## smpB, SsrA-binding protein in Proteus mirabilis [B4F065]

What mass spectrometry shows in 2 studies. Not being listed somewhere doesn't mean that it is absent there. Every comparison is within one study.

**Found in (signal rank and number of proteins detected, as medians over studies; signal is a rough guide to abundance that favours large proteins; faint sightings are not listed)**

biofilm (Proteus mirabilis with Escherichia coli with Enterococcus faecalis) — rank 1400 of 5700 (1 study)
biofilm (Proteus mirabilis with Escherichia coli) — rank 1400 of 5300 (1 study)
biofilm (Proteus mirabilis with Enterococcus faecalis) — rank 1400 of 5000 (1 study)
cultured cells — rank 950 of 1700 (1 study)